Title: BCOR chromatin interactome in human OCI-Ly7 diffuse large B-cell lymphoma cells

BCOR is the defining scaffold of the non-canonical Polycomb repressive complex 1.1 (ncPRC1.1), which also contains PCGF1, KDM2B and a RING1/RNF2 ubiquitin ligase that monoubiquitylates histone H2A. Here, vehicle (DMSO)-treated OCI-Ly7 cells, a germinal-centre B-cell-like lymphoma line, were crosslinked with formaldehyde and nuclear chromatin was immunoprecipitated with an anti-BCOR antibody (RIME). Proteins recovered were compared with a rabbit IgG control pull-down.

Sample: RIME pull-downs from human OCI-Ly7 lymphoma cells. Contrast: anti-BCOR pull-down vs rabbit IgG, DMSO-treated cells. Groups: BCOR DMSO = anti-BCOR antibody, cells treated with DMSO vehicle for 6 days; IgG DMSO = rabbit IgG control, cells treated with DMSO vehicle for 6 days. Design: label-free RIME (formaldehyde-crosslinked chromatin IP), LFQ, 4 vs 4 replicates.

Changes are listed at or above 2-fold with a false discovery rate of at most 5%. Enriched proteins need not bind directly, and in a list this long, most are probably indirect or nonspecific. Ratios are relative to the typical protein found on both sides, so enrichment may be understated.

Of 1096 proteins tested, 105 were enriched.

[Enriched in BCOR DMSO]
gene,fold change,same direction in,q
PPHLN1,38-fold,4/4,0.0006
RING1,14-fold,4/4,0.002
NOP2,10-fold,4/4,0.002
POLDIP3,8.5-fold,4/4,0.001
DDX39A,7.1-fold,4/4,0.0008
CHTOP,6.7-fold,4/4,0.002
ZC3H14,6.4-fold,4/4,0.001
API5,6.3-fold,4/4,0.005
POLR2B,6.2-fold,4/4,0.0002
GTPBP4,6.1-fold,4/4,0.002
ALYREF,6-fold,4/4,0.001
DDX18,5.6-fold,4/4,0.005
MYBBP1A,5.4-fold,4/4,0.03
POLR2A,5.2-fold,4/4,0.0002
SARNP,5.1-fold,4/4,0.002
RBM8A,4.9-fold,4/4,0.003
MAGOHB,4.5-fold,4/4,0.0009
PELP1,4.5-fold,4/4,0.005
BOP1,4.3-fold,3/3,0.006
DDX39B,4.3-fold,4/4,0.005
EIF4A1,4.1-fold,4/4,0.002
EIF4H,3.9-fold,4/4,0.0006
WDR18,3.9-fold,4/4,0.03
OGDH,3.6-fold,4/4,0.01
NUSAP1,3.4-fold,4/4,0.01
DLST,3.4-fold,4/4,0.02
EIF4B,3.3-fold,4/4,0.002
UHRF1,3.1-fold,4/4,0.006
THRAP3,3-fold,4/4,0.007
NACA,2.8-fold,4/4,0.04
RSL1D1,2.8-fold,4/4,0.008
RBM26,2.8-fold,4/4,0.003
BAZ1B,2.7-fold,4/4,0.006
SON,2.6-fold,4/4,0.006
ACIN1,2.6-fold,4/4,0.004
EIF4A3,2.6-fold,4/4,0.01
H2AX,2.4-fold,4/4,0.03
RBM5,2.4-fold,4/4,0.007
POLR2E,2.4-fold,4/4,0.006
RPL21,2.4-fold,4/4,0.002
NEMF,2.4-fold,4/4,0.006
EIF4A2,2.4-fold,4/4,0.03
VRK1,2.4-fold,4/4,0.02
RPL32,2.4-fold,4/4,0.003
ERH,2.4-fold,4/4,0.05
VCP,2.4-fold,4/4,0.007
BTF3,2.3-fold,4/4,0.02
NAT10,2.3-fold,4/4,0.02
RPL6,2.3-fold,4/4,0.003
RPL27A,2.2-fold,4/4,0.004
RPL19,2.2-fold,4/4,0.002
RPL4,2.2-fold,4/4,0.004
RPL7,2.2-fold,4/4,0.006
RPL29,2.2-fold,4/4,0.003
UBTF,2.2-fold,4/4,0.03
RPL14,2.2-fold,4/4,0.004
NPM1,2.2-fold,4/4,0.007
NPM3,2.2-fold,4/4,0.01
RPL13,2.2-fold,4/4,0.004
RPL7A,2.2-fold,4/4,0.007
RPL31,2.1-fold,4/4,0.005
DRG1,2.1-fold,4/4,0.006
RPL27,2.1-fold,4/4,0.003
RPL13A,2.1-fold,4/4,0.004
H1-10,2.1-fold,4/4,0.007
RPL3,2.1-fold,4/4,0.004
CCDC124,2.1-fold,4/4,0.01
RPL23A,2.1-fold,4/4,0.007
KIF22,2.1-fold,4/4,0.01
MRTO4,2.1-fold,4/4,0.01
RPL36,2.1-fold,4/4,0.007
RPL8,2.1-fold,4/4,0.006
RPL17,2.1-fold,4/4,0.009
RPL35,2-fold,4/4,0.006
RPL10A,2-fold,4/4,0.005
RPL39/RPL39P5,2-fold,4/4,0.04
RPL34,2-fold,4/4,0.006
RPL5,2-fold,4/4,0.01
H2AC6/H2AC25/H2AC4,2-fold,4/4,0.004
RPL28,2-fold,4/4,0.004
EIF4G1,2-fold,4/4,0.004
RPL38,2-fold,4/4,0.006
RPL26,2-fold,4/4,0.009

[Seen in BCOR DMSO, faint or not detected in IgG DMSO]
gene,replicates detected
TASOR2,4/4
GPN1,4/4
BCOR,4/4
PCGF1,4/4
KDM2B,4/4
C19orf47,4/4
POLR3A,4/4
POLR3E,4/4
PARP4,4/4
POLR3B,4/4
POLR3D,4/4
RPAP1,4/4
POLR1C,4/4
OLA1,4/4
C11orf98,4/4
POLR3F,4/4
NOP53,4/4
POLR2M,4/4
POLR3K,4/4
GPN3,4/4
PPM1A,4/4
CUL9,4/4

BCOR itself, PCGF1, KDM2B and RING1 are all recovered, which together make up the core of ncPRC1.1. Several subunits of RNA polymerase III and of the mitochondrial pyruvate dehydrogenase complex (PDHA1, PDHB, PDHX, DLAT, DLD) are also strongly enriched; the latter in particular may reflect antibody cross-reactivity rather than true chromatin partners. Because RIME captures crosslinked chromatin, enriched proteins can be indirect neighbours rather than direct binders.